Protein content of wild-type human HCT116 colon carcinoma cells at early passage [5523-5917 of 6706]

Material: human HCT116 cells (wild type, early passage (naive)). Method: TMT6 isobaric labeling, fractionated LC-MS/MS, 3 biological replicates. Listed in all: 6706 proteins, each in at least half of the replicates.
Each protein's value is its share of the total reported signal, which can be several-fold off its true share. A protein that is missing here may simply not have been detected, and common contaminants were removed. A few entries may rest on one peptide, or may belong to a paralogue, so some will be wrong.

gene	description	share (ppm)	detected_in
IFI35	Interferon-induced 35 kDa protein	16	3/3
TMEM115	Transmembrane protein 115	16	2/3
MAP3K3	Mitogen-activated protein kinase kinase kinase 3	16	3/3
VKORC1L1	Vitamin K epoxide reductase complex subunit 1-like protein 1	16	2/3
MGAT2	Alpha-1,6-mannosyl-glycoprotein 2-beta-N-acetylglucosaminyltransferase	16	3/3
MAP4K3	Mitogen-activated protein kinase kinase kinase kinase 3	16	2/3
PITPNM1	Membrane-associated phosphatidylinositol transfer protein 1	16	3/3
ERCC6	DNA excision repair protein ERCC-6	16	2/3
THEM4	Acyl-coenzyme A thioesterase THEM4	16	2/3
RASSF1	Ras association domain-containing protein 1	16	3/3
RLIM	E3 ubiquitin-protein ligase RLIM	16	3/3
RNF149	E3 ubiquitin-protein ligase RNF149	16	3/3
TMEM159	Promethin	16	2/3
TAX1BP3	Tax1-binding protein 3	16	3/3
XYLT2	Xylosyltransferase 2	16	2/3
SKA3	Spindle and kinetochore-associated protein 3	16	3/3
ARL5B	ADP-ribosylation factor-like protein 5B	16	3/3
MTMR9	Myotubularin-related protein 9	16	3/3
RTL8C	Retrotransposon Gag-like protein 8C	16	3/3
COMMD10	COMM domain-containing protein 10	16	3/3
ARRDC1	Arrestin domain-containing protein 1	16	2/3
SUMO3	Small ubiquitin-related modifier 3	16	2/3
PHYH	Phytanoyl-CoA dioxygenase, peroxisomal	16	2/3
ZFYVE21	Zinc finger FYVE domain-containing protein 21	16	2/3
CERS5	Ceramide synthase 5	16	2/3
RIOK3	Serine/threonine-protein kinase RIO3	16	2/3
TAB2	TGF-beta-activated kinase 1 and MAP3K7-binding protein 2	16	2/3
ARHGAP23	Rho GTPase-activating protein 23	16	2/3
ICE2	Little elongation complex subunit 2	16	3/3
GCFC2	Intron Large complex component GCFC2	16	3/3
RBM15B	Putative RNA-binding protein 15B	16	3/3
TMSB10	Thymosin beta-10	16	2/3
PSEN1	Presenilin-1	16	3/3
NUBPL	Iron-sulfur cluster transfer protein NUBPL	16	3/3
ANKRD40	Ankyrin repeat domain-containing protein 40	16	3/3
RP9	Retinitis pigmentosa 9 protein	16	2/3
RASSF3	Ras association domain-containing protein 3	16	3/3
TRAF3IP1	TRAF3-interacting protein 1	16	2/3
NUDT15	Nucleotide triphosphate diphosphatase NUDT15	16	3/3
CNTNAP3B	Contactin-associated protein-like 3B	16	3/3
NENF	Neudesin	16	2/3
HRAS	GTPase HRas	16	3/3
KDSR	3-ketodihydrosphingosine reductase	16	3/3
NAA20	N-alpha-acetyltransferase 20	16	3/3
UBE3B	Ubiquitin-protein ligase E3B	16	3/3
ARHGAP11A	Rho GTPase-activating protein 11A	16	2/3
FHIP2A	FHF complex subunit HOOK interacting protein 2A	16	2/3
RNASET2	Ribonuclease T2	16	3/3
NDUFA1	NADH dehydrogenase [ubiquinone] 1 alpha subcomplex subunit 1	16	2/3
ATP5MF	ATP synthase F(0) complex subunit f, mitochondrial	16	3/3
KAT6A	Histone acetyltransferase KAT6A	16	2/3
KLHL18	Kelch-like protein 18	16	2/3
NFATC2	Nuclear factor of activated T-cells, cytoplasmic 2	16	3/3
RNF13	E3 ubiquitin-protein ligase RNF13	16	2/3
RUFY3	Protein RUFY3	16	3/3
PHF20	PHD finger protein 20	16	3/3
ENTPD6	Ectonucleoside triphosphate diphosphohydrolase 6	16	3/3
FBRS	Probable fibrosin-1	16	3/3
MMAA	MMAA protein	16	2/3
CHMP4C	Charged multivesicular body protein 4c	16	2/3
SELO	Selenoprotein O	16	3/3
SLC27A1	Long-chain fatty acid transport protein 1	16	3/3
DENND10P1	Putative DENN domain-containing protein 10 B	16	2/3
SNAP47	Synaptosomal-associated protein 47	16	3/3
ANGEL2	Protein angel homolog 2	16	3/3
USP27X	Ubiquitin carboxyl-terminal hydrolase 27	16	2/3
MSI1	RNA-binding protein Musashi homolog 1	16	3/3
RBP7	Retinoid-binding protein 7	16	2/3
ZNF462	Zinc finger protein 462	16	3/3
PDK1	[Pyruvate dehydrogenase (acetyl-transferring)] kinase isozyme 1, mitochondrial	16	3/3
VCAN	Versican core protein	16	3/3
KHNYN	Protein KHNYN	16	3/3
GALK2	N-acetylgalactosamine kinase	15	3/3
RAVER2	Ribonucleoprotein PTB-binding 2	15	2/3
KLHL7	Kelch-like protein 7	15	3/3
SIX4	Homeobox protein SIX4	15	3/3
TUBE1	Tubulin epsilon chain	15	3/3
CCDC71L	Coiled-coil domain-containing protein 71L	15	2/3
STBD1	Starch-binding domain-containing protein 1	15	2/3
PATZ1	POZ-, AT hook-, and zinc finger-containing protein 1	15	3/3
ZNF691	Zinc finger protein 691	15	2/3
SNAPC1	snRNA-activating protein complex subunit 1	15	2/3
SLCO2A1	Solute carrier organic anion transporter family member	15	2/3
TAF9	Transcription initiation factor TFIID subunit 9	15	3/3
TANK	TRAF family member-associated NF-kappa-B activator	15	2/3
RSPRY1	RING finger and SPRY domain-containing protein 1	15	3/3
PRAF2	PRA1 family protein 2	15	3/3
FAM64A	Protein FAM64A	15	3/3
UBE2G1	Ubiquitin-conjugating enzyme E2 G1	15	2/3
RAB5A	Ras-related protein Rab-5A	15	3/3
PDE8A	High affinity cAMP-specific and IBMX-insensitive 3',5'-cyclic phosphodiesterase 8A	15	2/3
BDH2	Dehydrogenase/reductase SDR family member 6	15	2/3
RFX3	Transcription factor RFX3	15	2/3
CHP1	Calcineurin B homologous protein 1	15	2/3
TAPBP	Tapasin	15	2/3
TBC1D8	TBC1 domain family member 8	15	3/3
PIK3CB	Phosphatidylinositol 4,5-bisphosphate 3-kinase catalytic subunit beta isoform	15	3/3
RAB20	Ras-related protein Rab-20	15	2/3
C2CD2	C2 domain-containing protein 2	15	2/3
N4BP2L2	NEDD4-binding protein 2-like 2	15	3/3
MOB4	MOB-like protein phocein	15	3/3
NCOA7	Nuclear receptor coactivator 7	15	3/3
NUTF2	Nuclear transport factor 2	15	2/3
GPSM2	G-protein-signaling modulator 2	15	3/3
SPAG1	Sperm-associated antigen 1	15	2/3
ZSWIM8	Zinc finger SWIM domain-containing protein 8	15	3/3
ARVCF	Armadillo repeat protein deleted in velo-cardio-facial syndrome	15	3/3
COMMD5	COMM domain-containing protein 5	15	2/3
MLPH	Melanophilin	15	3/3
PLEKHM2	Pleckstrin homology domain-containing family M member 2	15	2/3
DEGS1	Sphingolipid delta(4)-desaturase DES1	15	2/3
BRWD1	Bromodomain and WD repeat-containing protein 1	15	3/3
ODC1	Ornithine decarboxylase	15	2/3
PHF1	PHD finger protein 1	15	3/3
TRPM4	Transient receptor potential cation channel subfamily M member 4	15	3/3
FAM234B	Protein FAM234B	15	2/3
PROCR	Endothelial protein C receptor	15	3/3
LARP6	La-related protein 6	15	2/3
ZHX2	Zinc fingers and homeoboxes protein 2	15	2/3
G3V3Y1	15-oxoprostaglandin 13-reductase	15	2/3
CHML	Rab proteins geranylgeranyltransferase component A 2	15	2/3
ENO3	Beta-enolase	15	2/3
TCP11L1	T-complex protein 11-like protein 1	15	2/3
PTOV1	Prostate tumor overexpressed gene 1, isoform CRA_d	15	2/3
C3orf33	Protein C3orf33	15	2/3
TIA1	Nucleolysin TIA-1 isoform p40	15	3/3
GPSM1	G-protein-signaling modulator 1	15	3/3
POLR3H	DNA-directed RNA polymerase III subunit RPC8	15	2/3
TTC39B	Tetratricopeptide repeat protein 39B	15	2/3
NFIL3	Nuclear factor interleukin-3-regulated protein	15	2/3
MAGED1	Melanoma-associated antigen D1	15	2/3
ATRAID	All-trans retinoic acid-induced differentiation factor	15	2/3
FADS1	Fatty acid desaturase 1	15	2/3
CYP2S1	Cytochrome P450 2S1	15	3/3
TRABD	TraB domain-containing protein	15	3/3
FAM234A	Protein FAM234A	15	2/3
TBC1D8B	TBC1 domain family member 8B	15	3/3
LRATD2	Protein LRATD2	15	2/3
RBSN	Rabenosyn-5	15	3/3
B3GNT3	N-acetyllactosaminide beta-1,3-N-acetylglucosaminyltransferase 3	15	2/3
TEDC1	Tubulin epsilon and delta complex protein 1	15	2/3
AP4B1	AP complex subunit beta	15	2/3
C15ORF41	CDAN1-interacting nuclease 1	15	2/3
KDM4B	Lysine-specific demethylase 4B	15	2/3
WRAP73	WD repeat domain 8, isoform CRA_c	15	2/3
RELB	Transcription factor RelB	15	2/3
YIPF4	Protein YIPF4	15	3/3
ARHGEF3	Rho guanine nucleotide exchange factor 3	15	2/3
FAM60A	Protein FAM60A	15	3/3
LRRC7	Leucine-rich repeat-containing protein 7	15	2/3
CENPS	Centromere protein S	15	2/3
SMAD1	Mothers against decapentaplegic homolog 1	14	3/3
WIPI1	WD repeat domain phosphoinositide-interacting protein 1	14	2/3
RTN4IP1	Reticulon-4-interacting protein 1, mitochondrial	14	3/3
RXRA	Retinoic acid receptor RXR-alpha	14	3/3
RAD1	Cell cycle checkpoint protein RAD1	14	2/3
EMB	Embigin	14	2/3
BAP1	Ubiquitin carboxyl-terminal hydrolase BAP1	14	2/3
NR2C2	Nuclear receptor subfamily 2 group C member 2	14	3/3
FBXO21	F-box only protein 21	14	3/3
TTC39C	Tetratricopeptide repeat protein 39C	14	2/3
LETMD1	LETM1 domain-containing protein 1	14	3/3
ECSIT	Evolutionarily conserved signaling intermediate in Toll pathway, mitochondrial	14	3/3
SLC15A4	Solute carrier family 15 member 4	14	2/3
DDHD2	Triacylglycerol hydrolase DDHD2	14	3/3
RASSF2	Ras association domain-containing protein 2	14	3/3
FRRS1	Ferric-chelate reductase 1	14	3/3
SLC39A11	Zinc transporter ZIP11	14	2/3
IL17RA	Interleukin-17 receptor A	14	2/3
MTFP1	Mitochondrial fission process protein 1	14	2/3
MAFK	Transcription factor MafK	14	3/3
WDR41	WD repeat-containing protein 41	14	2/3
ZRSR2	U2 small nuclear ribonucleoprotein auxiliary factor 35 kDa subunit-related protein 2	14	2/3
SLCO4A1	Solute carrier organic anion transporter family member	14	2/3
EXO1	Exonuclease 1	14	2/3
EIF1	Eukaryotic translation initiation factor 1	14	3/3
TMEM9B	Transmembrane protein 9B	14	2/3
RAB11FIP2	Rab11 family-interacting protein 2	14	3/3
CDCA3	Cell division cycle-associated protein 3	14	2/3
CBX6	Chromobox protein homolog 6	14	3/3
TMEM65	Transmembrane protein 65	14	2/3
MLST8	Target of rapamycin complex subunit LST8	14	3/3
PPP1R14B	Protein phosphatase 1 regulatory subunit 14B	14	3/3
IP6K1	Inositol hexakisphosphate kinase 1	14	3/3
RAB22A	Ras-related protein Rab-22A	14	2/3
BMPR1A	Bone morphogenetic protein receptor type-1A	14	2/3
PLXNA1	Plexin-A1	14	3/3
RRAGB	Ras-related GTP-binding protein B	14	2/3
P4HTM	Transmembrane prolyl 4-hydroxylase	14	2/3
CHRNA5	Cholinergic receptor, nicotinic, alpha 5, isoform CRA_b	14	3/3
IAH1	Isoamyl acetate-hydrolyzing esterase 1 homolog	14	3/3
DNAJC5	DnaJ homolog subfamily C member 5	14	2/3
KLHL11	Kelch-like protein 11	14	3/3
CRTC1	CREB-regulated transcription coactivator 1	14	2/3
PRR14	Proline-rich protein 14	14	3/3
TADA2B	Transcriptional adapter 2-beta	14	2/3
ZNF22	Zinc finger protein 22	14	2/3
DCP2	m7GpppN-mRNA hydrolase	14	2/3
TMEM179B	Transmembrane protein 179B	14	2/3
PLEKHO2	Pleckstrin homology domain-containing family O member 2	14	3/3
TMEM208	Transmembrane protein 208	14	2/3
ZNF579	Zinc finger protein 579	14	2/3
TMLHE	Trimethyllysine dioxygenase, mitochondrial	14	3/3
C12ORF45	NOP protein chaperone 1	14	2/3
NEIL2	Endonuclease 8-like 2	14	2/3
HID1	Protein HID1	14	3/3
TNS3	Tensin-3	14	3/3
MAP1A	Microtubule-associated protein 1A	14	3/3
NBEAL1	Neurobeachin-like protein 1	14	3/3
ZNF592	Zinc finger protein 592	14	3/3
USF2	Upstream stimulatory factor 2	14	3/3
SEPSECS	O-phosphoseryl-tRNA(Sec) selenium transferase	14	2/3
CAMKK2	Calcium/calmodulin-dependent protein kinase kinase 2	14	3/3
TOM1L2	TOM1-like protein 2	14	2/3
FBXL6	F-box/LRR-repeat protein 6	14	2/3
PLSCR3	Protein TMEM256-PLSCR3	14	3/3
DEPDC5	GATOR1 complex protein DEPDC5	14	3/3
MTFR2	Mitochondrial fission regulator 2	14	3/3
MBTPS1	Membrane-bound transcription factor site-1 protease	14	2/3
TP53I11	Tumor protein p53-inducible protein 11	14	3/3
SELK	Selenoprotein K	14	2/3
RAB24	Ras-related protein Rab-24	14	2/3
ANO10	Anoctamin-10	14	2/3
DCANP1	Dendritic cell nuclear protein 1	14	2/3
NEK3	Serine/threonine-protein kinase Nek3	14	2/3
RAB4B	Ras-related protein Rab-4B	14	3/3
ERAP2	Endoplasmic reticulum aminopeptidase 2	14	2/3
TTC14	Tetratricopeptide repeat protein 14	14	3/3
CEP76	Centrosomal protein of 76 kDa	14	3/3
ADAP1	Arf-GAP with dual PH domain-containing protein 1	13	3/3
TSC22D4	TSC22 domain family protein 4	13	2/3
ZNF217	Zinc finger protein 217	13	2/3
NFATC3	Nuclear factor of-activated T-cells, cytoplasmic 3	13	2/3
NCOR1	Nuclear receptor corepressor 1	13	3/3
KMT2D	Histone-lysine N-methyltransferase 2D	13	2/3
ITPKC	Inositol-trisphosphate 3-kinase C	13	3/3
JADE3	Protein Jade-3	13	3/3
DNMT3A	DNA (cytosine-5)-methyltransferase 3A	13	2/3
RWDD2A	RWD domain-containing protein 2A	13	2/3
PSMG4	Proteasome assembly chaperone 4	13	2/3
ZNF800	Zinc finger protein 800	13	2/3
SGIP1	SH3-containing GRB2-like protein 3-interacting protein 1	13	3/3
AGAP2	Arf-GAP with GTPase, ANK repeat and PH domain-containing protein 2	13	3/3
ZNF131	Zinc finger protein 131	13	2/3
ELF3	ETS-related transcription factor Elf-3	13	2/3
TTC7B	Tetratricopeptide repeat protein 7B	13	2/3
FAM21A	WASH complex subunit FAM21A	13	2/3
ZFAND5	AN1-type zinc finger protein 5	13	2/3
TMUB1	Transmembrane and ubiquitin-like domain-containing protein 1	13	2/3
MGMT	Methylated-DNA--protein-cysteine methyltransferase	13	2/3
UXS1	UDP-glucuronic acid decarboxylase 1	13	3/3
SLC35B1	Solute carrier family 35 member B1	13	2/3
INPP5K	Inositol polyphosphate 5-phosphatase K	13	3/3
FADS3	Fatty acid desaturase 3	13	3/3
ARHGAP39	Rho GTPase-activating protein 39	13	3/3
HDDC3	Guanosine-3',5'-bis(diphosphate) 3'-pyrophosphohydrolase MESH1	13	3/3
GNPTAB	N-acetylglucosamine-1-phosphotransferase subunits alpha/beta	13	3/3
MED15	Mediator of RNA polymerase II transcription subunit 15	13	2/3
RFXAP	Regulatory factor X-associated protein	13	3/3
WDR47	WD repeat-containing protein 47	13	3/3
DIPK2A	Divergent protein kinase domain 2A	13	2/3
PXDN	Peroxidasin homolog	13	3/3
STK11	Serine/threonine-protein kinase STK11	13	2/3
ZNF830	Zinc finger protein 830	13	3/3
PAIP2	Polyadenylate-binding protein-interacting protein 2	13	2/3
WASHC2C	WASH complex subunit 2C	13	3/3
SBF2	Myotubularin-related protein 13	13	3/3
ZKSCAN8	Zinc finger protein with KRAB and SCAN domains 8	13	3/3
KLHL12	Kelch-like protein 12	13	3/3
GALNS	N-acetylgalactosamine-6-sulfatase	13	2/3
DNASE2	Deoxyribonuclease-2-alpha	13	2/3
UVSSA	UV-stimulated scaffold protein A	13	2/3
MYO1A	Unconventional myosin-Ia	13	2/3
MGAT4B	Alpha-1,3-mannosyl-glycoprotein 4-beta-N-acetylglucosaminyltransferase B	13	3/3
TEC	Tyrosine-protein kinase Tec	13	2/3
AGFG2	Arf-GAP domain and FG repeat-containing protein 2	13	2/3
CEP120	Centrosomal protein of 120 kDa	13	3/3
IFIH1	Interferon-induced helicase C domain-containing protein 1	13	2/3
STK32C	Serine/threonine-protein kinase 32C	13	2/3
MOCS2	Molybdopterin synthase sulfur carrier subunit	13	2/3
POLI	DNA polymerase iota	13	3/3
SCAMP2	Secretory carrier-associated membrane protein 2	13	3/3
SRC	Proto-oncogene tyrosine-protein kinase Src	13	2/3
PRDM10	PR domain zinc finger protein 10	13	2/3
NOMO1	Nodal modulator 1	13	3/3
ERICH1	Glutamate-rich protein 1	13	2/3
KLF5	Krueppel-like factor 5	13	2/3
ZNF706	Zinc finger protein 706	13	3/3
SFXN2	Sideroflexin-2	13	2/3
KBTBD7	Kelch repeat and BTB domain-containing protein 7	13	2/3
ZDHHC6	Palmitoyltransferase ZDHHC6	13	2/3
ARL6IP6	ADP-ribosylation factor-like protein 6-interacting protein 6	12	3/3
IFT52	Intraflagellar transport protein 52 homolog	12	2/3
ALKBH8	tRNA (carboxymethyluridine(34)-5-O)-methyltransferase ALKBH8	12	2/3
ZNF16	Zinc finger protein 16	12	2/3
NKIRAS2	NF-kappa-B inhibitor-interacting Ras-like protein 2	12	2/3
GLRX5	Glutaredoxin-related protein 5, mitochondrial	12	2/3
PTGES	Prostaglandin E synthase	12	2/3
TRIM14	Tripartite motif-containing protein 14	12	2/3
SLC25A29	Mitochondrial basic amino acids transporter	12	2/3
PCTP	Phosphatidylcholine transfer protein	12	2/3
RAD54L2	Helicase ARIP4	12	3/3
GSTCD	Glutathione S-transferase C-terminal domain-containing protein	12	3/3
TMCO3	Transmembrane and coiled-coil domain-containing protein 3	12	3/3
SMIM12	Small integral membrane protein 12	12	2/3
KLF4	Krueppel-like factor 4	12	2/3
RASSF8	Ras association domain-containing protein 8	12	2/3
TMEM39A	Transmembrane protein 39A	12	3/3
MIEF1	Mitochondrial dynamics protein MID51	12	3/3
INPP4B	Inositol polyphosphate 4-phosphatase type II	12	2/3
MAZ	Myc-associated zinc finger protein	12	2/3
HIRA	Protein HIRA	12	3/3
POC1B	Polypeptide N-acetylgalactosaminyltransferase	12	2/3
GMPR	GMP reductase 1	12	2/3
STX17	Syntaxin-17	12	2/3
GEMIN2	Gem-associated protein 2	12	3/3
SLC1A1	Excitatory amino acid transporter 3	12	3/3
DBI	Acyl-CoA-binding protein	12	2/3
CCNY	Cyclin-Y	12	2/3
FAM193B	Protein FAM193B	12	2/3
NAA80	N-alpha-acetyltransferase 80	12	2/3
NR2F2	COUP transcription factor 2	12	2/3
MTIF3	Translation initiation factor IF-3, mitochondrial	12	2/3
SENP5	Sentrin-specific protease 5	12	2/3
SLC29A2	Equilibrative nucleoside transporter 2	12	2/3
SLC22A18	Solute carrier family 22 (Organic cation transporter), member 18, isoform CRA_a	12	2/3
FGD4	FYVE, RhoGEF and PH domain-containing protein 4	12	2/3
BNIP2	BCL2/adenovirus E1B 19 kDa protein-interacting protein 2	12	2/3
OPTN	Optineurin	12	2/3
EAF1	ELL-associated factor 1	12	2/3
SDHC	Succinate dehydrogenase cytochrome b560 subunit, mitochondrial	12	2/3
EPB41L4B	Band 4.1-like protein 4B	12	3/3
KIF13A	Kinesin-like protein KIF13A	12	3/3
RINL	Ras and Rab interactor-like protein	12	2/3
CACHD1	VWFA and cache domain-containing protein 1	12	2/3
PCYOX1L	Prenylcysteine oxidase 1-like	12	2/3
JCAD	Junctional cadherin 5-associated protein	12	2/3
TMEM161B	Transmembrane protein 161B	12	3/3
ATXN7L3	Ataxin-7-like protein 3	12	2/3
ZCCHC3	Zinc finger CCHC domain-containing protein 3	12	2/3
ZBTB9	Zinc finger and BTB domain-containing protein 9	12	2/3
DHRS11	Dehydrogenase/reductase SDR family member 11	12	3/3
BET1	BET1 homolog	12	2/3
MAD2L1BP	MAD2L1-binding protein	12	2/3
GALNT13	Polypeptide N-acetylgalactosaminyltransferase 13	12	2/3
KIAA1217	Sickle tail protein homolog	12	2/3
FHIP2B	FHF complex subunit HOOK-interacting protein 2B	12	2/3
BCAR3	Breast cancer anti-estrogen resistance protein 3	12	2/3
CCNL2	Cyclin-L2	12	2/3
RAPH1	Ras association (RalGDS/AF-6) and pleckstrin homology domains 1, isoform CRA_b	12	3/3
TEAD3	Transcriptional enhancer factor TEF-5	12	2/3
DESI2	Deubiquitinase DESI2	12	2/3
VHL	von Hippel-Lindau disease tumor suppressor	12	3/3
RC3H1	Roquin-1	12	2/3
AK6	Adenylate kinase isoenzyme 6	12	3/3
SYS1	Protein SYS1 homolog	12	2/3
DMXL2	DmX-like protein 2	12	3/3
UBE3D	E3 ubiquitin-protein ligase E3D	12	2/3
SAR1A	Small COPII coat GTPase SAR1A	12	3/3
NFYC	Nuclear transcription factor Y subunit gamma	11	3/3
GK	Glycerol kinase	11	2/3
ING5	Inhibitor of growth protein 5	11	2/3
MARVELD2	MARVEL domain-containing protein 2	11	2/3
HCFC2	Host cell factor 2	11	2/3
PARS2	Probable proline--tRNA ligase, mitochondrial	11	3/3
STYX	Serine/threonine/tyrosine-interacting protein	11	2/3
SDHAF3	Succinate dehydrogenase assembly factor 3, mitochondrial	11	2/3
DHRS13	Dehydrogenase/reductase SDR family member 13	11	2/3
FAM20B	Glycosaminoglycan xylosylkinase	11	3/3
COQ10B	Coenzyme Q-binding protein COQ10 homolog B, mitochondrial	11	3/3
FPGS	Folylpolyglutamate synthase, mitochondrial	11	2/3
PTPRN2	Receptor-type tyrosine-protein phosphatase N2	11	2/3
CAMK4	Calcium/calmodulin-dependent protein kinase type IV	11	2/3
KCNAB2	Voltage-gated potassium channel subunit beta-2	11	3/3
USP1	Ubiquitin carboxyl-terminal hydrolase 1	11	2/3
PGAP4	GPI-N-acetylgalactosamine transferase PGAP4	11	2/3
RTEL1	Regulator of telomere elongation helicase 1	11	2/3
SPRED2	Sprouty-related, EVH1 domain-containing protein 2	11	2/3
TPD52	Tumor protein D52	11	2/3
RETREG2	Reticulophagy regulator 2	11	2/3
GJB6	Gap junction beta-6 protein	11	2/3
CAAP1	Caspase activity and apoptosis inhibitor 1	11	2/3
NDUFA11	NADH dehydrogenase [ubiquinone] 1 alpha subcomplex subunit 11	11	2/3
SULT1A4	Sulfotransferase	11	2/3
PLEKHJ1	Pleckstrin homology domain-containing family J member 1	11	3/3
TRIB1	Tribbles homolog 1	11	2/3
TTC21B	Tetratricopeptide repeat protein 21B	11	3/3
C6orf47	Uncharacterized protein C6orf47	11	2/3
RTN4RL2	Reticulon 4 receptor-like 2, isoform CRA_a	11	3/3
ZNF511	Zinc finger protein 511	11	2/3
NAGPA	N-acetylglucosamine-1-phosphodiester alpha-N-acetylglucosaminidase	11	2/3
DUSP4	Dual specificity protein phosphatase 4	11	3/3
SEPHS2	Selenide, water dikinase 2	11	3/3
FAAP100	Fanconi anemia core complex-associated protein 100	11	2/3
FBXL17	F-box and leucine-rich repeat protein 17	11	2/3